PA1047 (Probable esterase) in Pseudomonas aeruginosa [Q9I4S7]

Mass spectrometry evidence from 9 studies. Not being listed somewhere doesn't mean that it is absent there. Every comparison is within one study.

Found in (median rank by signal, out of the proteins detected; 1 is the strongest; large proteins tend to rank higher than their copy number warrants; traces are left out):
• cultured cells	#1400 of 3100 (8 studies, middle half 1200 to 1600)
• cultured cells (Pseudomonas aeruginosa with Pseudomonas phage WCHPA-P1)	#1800 of 3400 (1 study)
• cultured cells (Pseudomonas aeruginosa with Pseudomonas phage phiKZ)	#2100 of 3300 (1 study)

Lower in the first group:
• piperacillin (4 h) vs untreated 4 h control, in Pseudomonas aeruginosa clinical isolate LESB58 grown in cation-adjusted Mueller-Hinton broth: 1.9x (n=4)